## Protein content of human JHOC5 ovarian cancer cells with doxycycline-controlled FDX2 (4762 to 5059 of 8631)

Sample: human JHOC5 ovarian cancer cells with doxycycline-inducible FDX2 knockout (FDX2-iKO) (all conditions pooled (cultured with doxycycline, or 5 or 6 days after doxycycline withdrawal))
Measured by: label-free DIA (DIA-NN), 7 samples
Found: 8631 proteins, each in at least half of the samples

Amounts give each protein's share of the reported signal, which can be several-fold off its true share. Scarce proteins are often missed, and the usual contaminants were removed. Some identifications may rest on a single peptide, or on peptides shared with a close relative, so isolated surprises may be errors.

| gene | abundance (ppm) | detected in |
| --- | --- | --- |
| MTERF3 | 15 | 7/7 |
| PPP1R35 | 15 | 7/7 |
| RHPN2 | 15 | 7/7 |
| ZNF581 | 15 | 7/7 |
| CUEDC2 | 15 | 7/7 |
| CNOT11 | 15 | 7/7 |
| TLE3 | 15 | 7/7 |
| NIPBL | 15 | 7/7 |
| POLR2L | 15 | 7/7 |
| ARHGEF12 | 15 | 7/7 |
| CHAC2 | 15 | 7/7 |
| CCDC12 | 15 | 7/7 |
| TAF6L | 15 | 7/7 |
| POLD3 | 15 | 7/7 |
| C1orf226 | 15 | 7/7 |
| TYW1 | 15 | 7/7 |
| ACTR5 | 15 | 7/7 |
| EVI5 | 15 | 7/7 |
| TFE3 | 15 | 7/7 |
| RC3H1 | 15 | 7/7 |
| PPAT | 15 | 7/7 |
| SRCAP | 15 | 7/7 |
| SMAD2 | 15 | 7/7 |
| MRPL52 | 15 | 7/7 |
| ANKZF1 | 15 | 7/7 |
| INTS4 | 15 | 7/7 |
| SIRT5 | 15 | 7/7 |
| TMEM62 | 15 | 7/7 |
| NOL3 | 15 | 7/7 |
| METTL8 | 15 | 7/7 |
| RPP14 | 15 | 7/7 |
| SLC9A6 | 15 | 7/7 |
| NADSYN1 | 15 | 7/7 |
| SGMS1 | 15 | 7/7 |
| PIMREG | 15 | 5/7 |
| ZC3H7A | 15 | 7/7 |
| CLGN | 15 | 7/7 |
| CDCA4 | 15 | 7/7 |
| NOA1 | 15 | 7/7 |
| TYK2 | 15 | 7/7 |
| CHAF1A | 15 | 7/7 |
| STAMBPL1 | 15 | 7/7 |
| BMP2K | 15 | 7/7 |
| GOLGA1 | 15 | 7/7 |
| LRATD2 | 15 | 7/7 |
| TBC1D5 | 15 | 7/7 |
| IMPACT | 15 | 7/7 |
| PDCD2 | 15 | 7/7 |
| SMAP2 | 15 | 7/7 |
| RPTOR | 15 | 7/7 |
| INTS1 | 15 | 7/7 |
| MMTAG2 | 15 | 7/7 |
| TYSND1 | 15 | 7/7 |
| SASH1 | 15 | 7/7 |
| KDELR2 | 15 | 7/7 |
| ACD | 15 | 7/7 |
| DGUOK | 15 | 7/7 |
| ATR | 15 | 7/7 |
| FAM83H | 15 | 7/7 |
| LAGE3 | 15 | 7/7 |
| CLSTN1 | 15 | 7/7 |
| COG6 | 15 | 7/7 |
| SRGAP1 | 15 | 7/7 |
| RAB43 | 15 | 7/7 |
| CDK5RAP1 | 15 | 7/7 |
| UBXN6 | 15 | 7/7 |
| RNF170 | 15 | 7/7 |
| MRPS18C | 15 | 7/7 |
| DOHH | 15 | 7/7 |
| TMBIM1 | 15 | 7/7 |
| ATN1 | 15 | 7/7 |
| BCL2L12 | 15 | 7/7 |
| HMGCR | 15 | 7/7 |
| USP40 | 15 | 7/7 |
| CDK5 | 15 | 7/7 |
| EML3 | 15 | 7/7 |
| RMND5A | 15 | 7/7 |
| ISCA2 | 14 | 7/7 |
| ALG6 | 14 | 7/7 |
| USP33 | 14 | 7/7 |
| PAXBP1 | 14 | 7/7 |
| MTMR2 | 14 | 7/7 |
| TMEM177 | 14 | 7/7 |
| ANGEL2 | 14 | 7/7 |
| VPS33B | 14 | 7/7 |
| PLK1 | 14 | 7/7 |
| HEXD | 14 | 7/7 |
| TNRC6B | 14 | 7/7 |
| POLR2D | 14 | 7/7 |
| OTUD6B | 14 | 7/7 |
| TELO2 | 14 | 7/7 |
| TMEM40 | 14 | 7/7 |
| PALS1 | 14 | 7/7 |
| TRIM21 | 14 | 7/7 |
| LIF | 14 | 7/7 |
| SLC38A7 | 14 | 7/7 |
| TYW5 | 14 | 7/7 |
| VPS53 | 14 | 7/7 |
| HPS5 | 14 | 7/7 |
| KMT2B | 14 | 7/7 |
| ELP4 | 14 | 7/7 |
| SEC61A2 | 14 | 7/7 |
| GLT8D1 | 14 | 7/7 |
| SLC39A6 | 14 | 7/7 |
| RBL1 | 14 | 7/7 |
| IRS2 | 14 | 7/7 |
| SCAF1 | 14 | 7/7 |
| ZNF592 | 14 | 7/7 |
| AMACR | 14 | 7/7 |
| LIFR | 14 | 7/7 |
| TAPT1 | 14 | 7/7 |
| TRIM5 | 14 | 7/7 |
| FCHO2 | 14 | 7/7 |
| SUPT4H1 | 14 | 7/7 |
| NMT2 | 14 | 7/7 |
| SFT2D2 | 14 | 7/7 |
| SPATS2 | 14 | 7/7 |
| NDUFV3 | 14 | 7/7 |
| CTCF | 14 | 7/7 |
| CCNB1 | 14 | 6/7 |
| ATP2B4 | 14 | 7/7 |
| KIF9/STARD9 | 14 | 7/7 |
| PTPRK | 14 | 7/7 |
| VCPIP1 | 14 | 7/7 |
| AMZ2 | 14 | 7/7 |
| UNC119B | 14 | 7/7 |
| TDRD7 | 14 | 7/7 |
| CNOT6L | 14 | 7/7 |
| XPR1 | 14 | 7/7 |
| UBR7 | 14 | 7/7 |
| POLL | 14 | 7/7 |
| ISCA1 | 14 | 7/7 |
| ERG28 | 14 | 7/7 |
| ZNF512B | 14 | 7/7 |
| FOXO3 | 14 | 7/7 |
| GTPBP1 | 14 | 7/7 |
| FHIT | 14 | 7/7 |
| CENPP | 14 | 7/7 |
| ATG12 | 14 | 7/7 |
| OSBPL2 | 14 | 7/7 |
| POLE | 14 | 7/7 |
| NCAPH2 | 14 | 7/7 |
| USP13 | 14 | 7/7 |
| NUDT3 | 14 | 7/7 |
| AP1S1 | 14 | 7/7 |
| NDUFC2 | 14 | 7/7 |
| GPRIN1 | 14 | 7/7 |
| PPP6R1 | 14 | 7/7 |
| CRIPT | 14 | 7/7 |
| TCAF1 | 14 | 7/7 |
| TRAPPC8 | 14 | 7/7 |
| SHISA2 | 14 | 7/7 |
| CHRDL1 | 14 | 7/7 |
| ZNF12 | 14 | 4/7 |
| TSC2 | 14 | 7/7 |
| CBLB | 14 | 7/7 |
| DLGAP4 | 14 | 7/7 |
| STARD3 | 14 | 7/7 |
| DIPK2A | 14 | 7/7 |
| ERO1B | 14 | 7/7 |
| ELP2 | 14 | 7/7 |
| MICOS13 | 14 | 7/7 |
| RAF1 | 14 | 7/7 |
| SNX11 | 14 | 7/7 |
| OTUB2 | 14 | 7/7 |
| SPOP | 14 | 7/7 |
| ALG11 | 14 | 7/7 |
| TMEM131 | 14 | 7/7 |
| NAA40 | 14 | 7/7 |
| FLAD1 | 14 | 7/7 |
| DHX35 | 14 | 7/7 |
| RNF14 | 14 | 7/7 |
| BPHL | 14 | 7/7 |
| FNDC3A | 14 | 7/7 |
| GM2A | 14 | 7/7 |
| CLDN16 | 14 | 7/7 |
| ZCRB1 | 14 | 7/7 |
| HUS1 | 14 | 7/7 |
| NOM1 | 14 | 7/7 |
| TCEAL3 | 14 | 7/7 |
| TRIM3 | 14 | 7/7 |
| MAPK3 | 14 | 7/7 |
| ZWINT | 14 | 7/7 |
| ZMYM3 | 14 | 7/7 |
| GMNN | 14 | 7/7 |
| SIRPB1 | 14 | 7/7 |
| SMYD3 | 14 | 7/7 |
| TONSL | 14 | 7/7 |
| TFCP2 | 14 | 7/7 |
| PANX1 | 14 | 7/7 |
| TDP2 | 14 | 7/7 |
| JADE3 | 14 | 7/7 |
| INTS10 | 14 | 7/7 |
| SPAST | 14 | 7/7 |
| MGAT5 | 14 | 7/7 |
| SLC38A10 | 14 | 7/7 |
| KIAA0319L | 14 | 7/7 |
| EPG5 | 14 | 7/7 |
| KLHL9 | 14 | 7/7 |
| WASL | 14 | 7/7 |
| TRNT1 | 14 | 7/7 |
| ESS2 | 14 | 7/7 |
| ADIPOR1 | 14 | 7/7 |
| NDUFAF6 | 14 | 7/7 |
| TRMT61B | 14 | 7/7 |
| PTRHD1 | 14 | 7/7 |
| MTO1 | 14 | 7/7 |
| CENPH | 14 | 7/7 |
| PPP2R1B | 14 | 7/7 |
| RSBN1 | 14 | 7/7 |
| EIF4G3 | 14 | 7/7 |
| DGLUCY | 14 | 7/7 |
| CLK3 | 14 | 7/7 |
| RXRB | 14 | 7/7 |
| FBXO6 | 14 | 7/7 |
| SETDB1 | 14 | 7/7 |
| MAP9 | 14 | 7/7 |
| MBOAT2 | 14 | 7/7 |
| FBXO17 | 14 | 7/7 |
| SEMA7A | 14 | 7/7 |
| GCC2 | 14 | 7/7 |
| RAVER2 | 14 | 7/7 |
| TAF6 | 14 | 7/7 |
| DAPK3 | 14 | 7/7 |
| TMEM68 | 14 | 7/7 |
| TSR3 | 14 | 7/7 |
| ERCC1 | 14 | 7/7 |
| LRP12 | 13 | 7/7 |
| KATNA1 | 13 | 7/7 |
| LEO1 | 13 | 7/7 |
| VRK3 | 13 | 7/7 |
| SGF29 | 13 | 7/7 |
| PRDM10 | 13 | 7/7 |
| DPH1 | 13 | 7/7 |
| ARSA | 13 | 7/7 |
| TRAPPC6B | 13 | 7/7 |
| ATP13A3 | 13 | 7/7 |
| ERGIC2 | 13 | 7/7 |
| ARIH1 | 13 | 7/7 |
| RPS6KB2 | 13 | 7/7 |
| TBCEL | 13 | 7/7 |
| TRAPPC13 | 13 | 7/7 |
| GEMIN6 | 13 | 7/7 |
| RPUSD4 | 13 | 7/7 |
| APPL2 | 13 | 7/7 |
| MIEN1 | 13 | 7/7 |
| MAP3K4 | 13 | 7/7 |
| ABI2 | 13 | 7/7 |
| CAPN5 | 13 | 7/7 |
| SPAG5 | 13 | 7/7 |
| SIRT1 | 13 | 7/7 |
| MZT2A | 13 | 7/7 |
| RPUSD2 | 13 | 7/7 |
| ENPP5 | 13 | 7/7 |
| PPP6R2 | 13 | 7/7 |
| FLYWCH2 | 13 | 7/7 |
| NUDT2 | 13 | 7/7 |
| ANK2 | 13 | 7/7 |
| MPHOSPH8 | 13 | 7/7 |
| AKAP17A | 13 | 7/7 |
| SLC9A7 | 13 | 7/7 |
| SELENOF | 13 | 7/7 |
| RPS6KA4 | 13 | 7/7 |
| MED8 | 13 | 7/7 |
| SMDT1 | 13 | 7/7 |
| TBC1D10A | 13 | 7/7 |
| RPP40 | 13 | 7/7 |
| CHMP2A | 13 | 7/7 |
| BRD1 | 13 | 7/7 |
| STK24 | 13 | 7/7 |
| WASHC2A | 13 | 7/7 |
| MTFR2 | 13 | 7/7 |
| ZC2HC1A | 13 | 7/7 |
| NGRN | 13 | 7/7 |
| ADAM15 | 13 | 7/7 |
| GNAI1 | 13 | 7/7 |
| R3HDM1 | 13 | 7/7 |
| NAP1L5 | 13 | 6/7 |
| NSMCE4A | 13 | 7/7 |
| AASS | 13 | 7/7 |
| TEX30 | 13 | 7/7 |
| UBAC1 | 13 | 7/7 |
| MFSD6 | 13 | 7/7 |
| FNBP1 | 13 | 7/7 |
| PNKD | 13 | 7/7 |
| NRG1 | 13 | 7/7 |
| CENPC | 13 | 7/7 |
| SMYD2 | 13 | 7/7 |
| HAUS6 | 13 | 7/7 |
| DIS3L2 | 13 | 7/7 |
| HMCES | 13 | 7/7 |
| CEP192 | 13 | 7/7 |
| ITGB5 | 13 | 7/7 |
| ABHD17B | 13 | 7/7 |
| ATM | 13 | 7/7 |
| XPO6 | 13 | 7/7 |
| TRUB2 | 13 | 7/7 |
| PLEKHF1 | 13 | 7/7 |